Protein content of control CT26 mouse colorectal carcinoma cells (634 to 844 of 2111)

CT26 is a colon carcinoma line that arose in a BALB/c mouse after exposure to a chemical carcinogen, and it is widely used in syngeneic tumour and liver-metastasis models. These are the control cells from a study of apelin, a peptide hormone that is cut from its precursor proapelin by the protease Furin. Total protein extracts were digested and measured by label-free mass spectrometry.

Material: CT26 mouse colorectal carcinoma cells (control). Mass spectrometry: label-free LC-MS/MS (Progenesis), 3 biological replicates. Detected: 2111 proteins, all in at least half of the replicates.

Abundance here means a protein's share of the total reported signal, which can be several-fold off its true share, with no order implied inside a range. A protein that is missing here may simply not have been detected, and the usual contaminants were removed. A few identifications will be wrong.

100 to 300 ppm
gene name,protein id,name
Adk,P55264,Adenosine kinase
Agps,Q8C0I1,"Alkyldihydroxyacetonephosphate synthase, peroxisomal"
Ak1,Q9R0Y5,Adenylate kinase isoenzyme 1
Aldh1l2/Aldh1l1,Q8K009,Mitochondrial 10-formyltetrahydrofolate dehydrogenase
Anln,Q8K298,Anillin
Anp32a/Anp32c,O35381,Acidic leucine-rich nuclear phosphoprotein 32 family member A
Anp32e,P97822,Acidic leucine-rich nuclear phosphoprotein 32 family member E
Anxa7,Q07076,Annexin A7
Ap2b1,Q9DBG3,AP-2 complex subunit beta
Arcn1,Q5XJY5,Coatomer subunit delta
Arf1/Arf3/Arf2,P84078,ADP-ribosylation factor 1
Arf4,P61750,ADP-ribosylation factor 4
Arhgap1,Q5FWK3,Rho GTPase-activating protein 1
Arhgef1,Q61210,Rho guanine nucleotide exchange factor 1
Arpc2,Q9CVB6,Actin-related protein 2/3 complex subunit 2
Atp5mg,Q9CPQ8,"ATP synthase F(0) complex subunit g, mitochondrial"
Atp6v1a,P50516,V-type proton ATPase catalytic subunit A
Bax,Q07813,Apoptosis regulator BAX
Bcap31,Q61335,B-cell receptor-associated protein 31
C1qbp,O35658,"Complement component 1 Q subcomponent-binding protein, mitochondrial"
Cast,P51125,Calpastatin
Cbx5,Q61686,Chromobox protein homolog 5
Ccar1,Q8CH18,Cell division cycle and apoptosis regulator protein 1
Cd44,P15379,CD44 antigen
Cdk4,P30285,Cyclin-dependent kinase 4
Cdv3,Q4VAA2,Protein CDV3
Chchd2,Q9D1L0,Coiled-coil-helix-coiled-coil-helix domain-containing protein 2
Chd4/Chd5,Q6PDQ2,Chromodomain-helicase-DNA-binding protein 4
Ckap5,A2AGT5,Cytoskeleton-associated protein 5
Clic4,Q9QYB1,Chloride intracellular channel protein 4
Copb1,Q9JIF7,Coatomer subunit beta
Cops8,Q8VBV7,COP9 signalosome complex subunit 8
Copz1,P61924,Coatomer subunit zeta-1
Coro1b,Q9WUM3,Coronin-1B
Coro1c,Q9WUM4,Coronin-1C
Cox5a,P12787,"Cytochrome c oxidase subunit 5A, mitochondrial"
Crip2,Q9DCT8,Cysteine-rich protein 2
Ctnnd1,E9Q905,Catenin delta-1
Ctsl,P06797,Procathepsin L
Ctsz,Q9WUU7,Cathepsin Z
Cttn,Q60598,Src substrate cortactin
Cyc1,Q9D0M3,"Cytochrome c1, heme protein, mitochondrial"
Cyfip1/Cyfip2,Q7TMB8,Cytoplasmic FMR1-interacting protein 1
Cyrib/Cyria,Q921M7,CYFIP-related Rac1 interactor B
Dbi,P31786,Acyl-CoA-binding protein
Dbnl,Q62418,Drebrin-like protein
Dctn2,Q99KJ8,Dynactin subunit 2
Ddx1,Q91VR5,ATP-dependent RNA helicase DDX1
Ddx17,Q501J6,Probable ATP-dependent RNA helicase DDX17
Ddx23,D3Z0M9,"MCG18410, isoform CRA_a"
Dlat,Q8BMF4,"Dihydrolipoyllysine-residue acetyltransferase component of pyruvate dehydrogenase complex, mitochondrial"
Dnm1l,Q8K1M6,Dynamin-1-like protein
Dnmt1,P13864,DNA (cytosine-5)-methyltransferase 1
Dut,Q9CQ43,Deoxyuridine 5'-triphosphate nucleotidohydrolase
Dynll1/Dynll2,P63168,"Dynein light chain 1, cytoplasmic"
Ebna1bp2,Q9D903,Probable rRNA-processing protein EBP2
Ecpas,Q6PDI5,Proteasome adapter and scaffold protein ECM29
Eif2s3x/Eif2s3y,Q9Z0N1,"Eukaryotic translation initiation factor 2 subunit 3, X-linked"
Eif4g2,Q62448,Eukaryotic translation initiation factor 4 gamma 2
Eif5b,Q05D44,Eukaryotic translation initiation factor 5B
Eif6,O55135,Eukaryotic translation initiation factor 6
Elob,P62869,Elongin-B
Epha2,Q03145,Ephrin type-A receptor 2
Ephx1,Q9D379,Epoxide hydrolase 1
Ero1a,Q8R180,ERO1-like protein alpha
FAM120A,Q6A0A9,Constitutive coactivator of PPAR-gamma-like protein 1
Farsa,Q8C0C7,Phenylalanine--tRNA ligase alpha subunit
Fermt2,Q8CIB5,Fermitin family homolog 2
Fis1,Q9CQ92,Mitochondrial fission 1 protein
Fkbp3,Q62446,Peptidyl-prolyl cis-trans isomerase FKBP3
Fubp3,A2AJ72,Far upstream element (FUSE) binding protein 3
G3bp2,P97379,Ras GTPase-activating protein-binding protein 2
Gclm,O09172,Glutamate--cysteine ligase regulatory subunit
Gcn1/Pcdha4,E9PVA8,Stalled ribosome sensor GCN1
Gfm1,Q8K0D5,"Elongation factor G, mitochondrial"
Gfus,P23591,GDP-L-fucose synthase
Gls,D3Z7P3,"Glutaminase kidney isoform, mitochondrial"
Gm9242,B2RXM2,Protein Gm9242
Gnai3/Gnao1/Gnat1/…,Q9DC51,Guanine nucleotide-binding protein G(i) subunit alpha-3
Gnb1,P62874,Guanine nucleotide-binding protein G(I)/G(S)/G(T) subunit beta-1
Gnl3,Q8CI11,Guanine nucleotide-binding protein-like 3
Gps1,Q99LD4,COP9 signalosome complex subunit 1
Grm1,P97772,Metabotropic glutamate receptor 1
Grpel1,Q99LP6,"GrpE protein homolog 1, mitochondrial"
Gsr,P47791,"Glutathione reductase, mitochondrial"
Gtf2i,Q9ESZ8,General transcription factor II-I
H1-0,P10922,Histone H1.0
Hadhb,Q99JY0,"Trifunctional enzyme subunit beta, mitochondrial"
Hat1,Q8BY71,Histone acetyltransferase type B catalytic subunit
Hic2,Q9JLZ6,Hypermethylated in cancer 2 protein
Hnrnpa3,Q8BG05,Heterogeneous nuclear ribonucleoprotein A3
Hsd17b4,P51660,Peroxisomal multifunctional enzyme type 2
Hyou1,Q9JKR6,Hypoxia up-regulated protein 1
Iap,P03975,IgE-binding protein
Idh3b,Q91VA7,Isocitrate dehydrogenase
Impa1,O55023,Inositol monophosphatase 1
Ipo4,Q8VI75,Importin-4
Kpna3,O35344,Importin subunit alpha-4
Ktn1,A0A087WQQ5,Kinectin
Larp4,Q8BWW4,La-related protein 4
Larp7,Q05CL8,La-related protein 7
Lman2,Q9DBH5,Vesicular integral-membrane protein VIP36
Lonp1,Q8CGK3,"Lon protease homolog, mitochondrial"
Manf,Q9CXI5,Mesencephalic astrocyte-derived neurotrophic factor
Map1b,P14873,Microtubule-associated protein 1B
Mapk1/Pdgfrb/Nlk/…,P63085,Mitogen-activated protein kinase 1
Mbnl1,Q9JKP5,Muscleblind-like protein 1
Me1,P06801,NADP-dependent malic enzyme
Me2,Q99KE1,"NAD-dependent malic enzyme, mitochondrial"
Mlec,Q6ZQI3,Malectin
Mlkl,Q9D2Y4,Mixed lineage kinase domain-like protein
Mob1a/Mob1b,Q921Y0,MOB kinase activator 1A
Mrto4,Q9D0I8,mRNA turnover protein 4 homolog
Mta2,Q9R190,Metastasis-associated protein MTA2
Mthfd2,P18155,"Bifunctional methylenetetrahydrofolate dehydrogenase/cyclohydrolase, mitochondrial"
Mvp,Q9EQK5,Major vault protein
Myadm,O35682,Myeloid-associated differentiation marker
Nans,Q99J77,N-acetylneuraminate-9-phosphate synthase
Napa/Napb,Q9DB05,Alpha-soluble NSF attachment protein
Ncapd2,Q8K2Z4,Condensin complex subunit 1
Ncapg,E9PWG6,Protein Ncapg
Ndufs1,Q91VD9,"NADH-ubiquinone oxidoreductase 75 kDa subunit, mitochondrial"
Niban1,Q3UW53,Protein Niban 1
Nifk,Q91VE6,MKI67 FHA domain-interacting nucleolar phosphoprotein
Nsf,P46460,Vesicle-fusing ATPase
Nudt21,Q9CQF3,Cleavage and polyadenylation specificity factor subunit 5
Nup93,Q8BJ71,Nuclear pore complex protein Nup93
P4ha1,Q60715,Prolyl 4-hydroxylase subunit alpha-1
Pacsin2,Q9WVE8,Protein kinase C and casein kinase substrate in neurons protein 2
Pak2/Pak1/Pak3,Q8CIN4,Serine/threonine-protein kinase PAK 2
Pals2,Q9JLB0,Protein PALS2
Pcnp,Q6P8I4,PEST proteolytic signal-containing nuclear protein
Pdcd11,Q6NS46,Protein RRP5 homolog
Pdcd6,P12815,Programmed cell death protein 6
Pdha1,P35486,"Pyruvate dehydrogenase E1 component subunit alpha, somatic form, mitochondrial"
Pfas,Q5SUR0,Phosphoribosylformylglycinamidine synthase
Pfkl/Pfkm/Pfkp,P12382,"ATP-dependent 6-phosphofructokinase, liver type"
Pgm1,Q9D0F9,Phosphoglucomutase-1
Plin3,Q9DBG5,Perilipin-3
Plod3,Q9R0E1,Multifunctional procollagen lysine hydroxylase and glycosyltransferase LH3
Ppm1g,Q61074,Protein phosphatase 1G
Ppp1ca,P62137,Serine/threonine-protein phosphatase PP1-alpha catalytic subunit
Ppp1cb,P62141,Serine/threonine-protein phosphatase PP1-beta catalytic subunit
Prdx4,O08807,Peroxiredoxin-4
Prkcsh,O08795,Glucosidase 2 subunit beta
Prrc2c,Q3TLH4,Protein PRRC2C
Psmb4,P99026,Proteasome subunit beta type-4
Psmc3,O88685,26S proteasome regulatory subunit 6A
Psmd4,O35226,26S proteasome non-ATPase regulatory subunit 4
Psmd6,Q99JI4,26S proteasome non-ATPase regulatory subunit 6
Psmd8,Q9CX56,26S proteasome non-ATPase regulatory subunit 8
Psme3,P61290,Proteasome activator complex subunit 3
Psph,Q99LS3,Phosphoserine phosphatase
Ptpa,P58389,Serine/threonine-protein phosphatase 2A activator
Pura/Purg,P42669,Transcriptional activator protein Pur-alpha
Rab18,P35293,Ras-related protein Rab-18
Rab5c,P35278,Ras-related protein Rab-5C
Rad23b,P54728,UV excision repair protein RAD23 homolog B
Raly,Q64012,RNA-binding protein Raly
Ranbp2,Q9ERU9,E3 SUMO-protein ligase RanBP2
Rbbp4,Q60972,Histone-binding protein RBBP4
Rbpj,P31266,Recombining binding protein suppressor of hairless
Rpa1,Q8VEE4,Replication protein A 70 kDa DNA-binding subunit
Rpl37a,P61514,Large ribosomal subunit protein eL43
Rps15,P62843,Small ribosomal subunit protein uS19
Rrm2,P11157,Ribonucleoside-diphosphate reductase subunit M2
Rtcb,Q99LF4,RNA-splicing ligase RtcB homolog
RTRAF,Q9CQE8,"RNA transcription, translation and transport factor protein"
Samhd1,Q60710,Deoxynucleoside triphosphate triphosphohydrolase SAMHD1
Sarnp,Q9D1J3,SAP domain-containing ribonucleoprotein
Scamp3,O35609,Secretory carrier-associated membrane protein 3
Sec24b,Q80ZX0,Protein Sec24b
Sf3a1,Q8K4Z5,Splicing factor 3A subunit 1
Sf3a3,Q9D554,Splicing factor 3A subunit 3
Sf3b2,Q3UJB0,Splicing factor 3B subunit 2
Sh3bgrl,Q9JJU8,Adapter Sh3bgrl
Sh3glb1,Q9JK48,Endophilin-B1
Slc25a24,Q8BMD8,Mitochondrial adenyl nucleotide antiporter SLC25A24
Slk,O54988,STE20-like serine/threonine-protein kinase
Smc3,Q9CW03,Structural maintenance of chromosomes protein 3
Snrpd3,P62320,Small nuclear ribonucleoprotein Sm D3
Snx5,Q9D8U8,Sorting nexin-5
Sri,Q6P069,Sorcin
Srrm2,Q8BTI8,Serine/arginine repetitive matrix protein 2
Srsf10,Q9R0U0,Serine/arginine-rich splicing factor 10
Ssr1,Q9CY50,Translocon-associated protein subunit alpha
Stoml2,Q99JB2,"Stomatin-like protein 2, mitochondrial"
Suclg1,Q9WUM5,"Succinate--CoA ligase [ADP/GDP-forming] subunit alpha, mitochondrial"
Suclg2,Q9Z2I8,"Succinate--CoA ligase [GDP-forming] subunit beta, mitochondrial"
Tbc1d15,Q9CXF4,TBC1 domain family member 15
Timm50,Q9D880,Mitochondrial import inner membrane translocase subunit TIM50
Tmed10,Q9D1D4,Transmembrane emp24 domain-containing protein 10
Tmod3,Q9JHJ0,Tropomodulin-3
Tnpo1,Q8BFY9,Transportin-1
Tnpo3,Q6P2B1,Transportin-3
Top1,Q04750,DNA topoisomerase 1
Tra2b,P62996,Transformer-2 protein homolog beta
Trnt1,Q8K1J6,"CCA tRNA nucleotidyltransferase 1, mitochondrial"
Tsn,Q62348,Translin
Ttll12,Q3UDE2,Tubulin--tyrosine ligase-like protein 12
Twf1,Q91YR1,Twinfilin-1
Txnrd1,Q9JMH6,"Thioredoxin reductase 1, cytoplasmic"
U2af1,Q9D883,Splicing factor U2AF 35 kDa subunit
U2af2,P26369,Splicing factor U2AF 65 kDa subunit
Ube2i,P63280,SUMO-conjugating enzyme UBC9
Uchl5,Q9WUP7,Ubiquitin carboxyl-terminal hydrolase isozyme L5
Uggt1,Q6P5E4,UDP-glucose:glycoprotein glucosyltransferase 1
Umps,P13439,Uridine 5'-monophosphate synthase
Vasp,P70460,Vasodilator-stimulated phosphoprotein
Xrcc5,P27641,X-ray repair cross-complementing protein 5
Xrn2,Q9DBR1,5'-3' exoribonuclease 2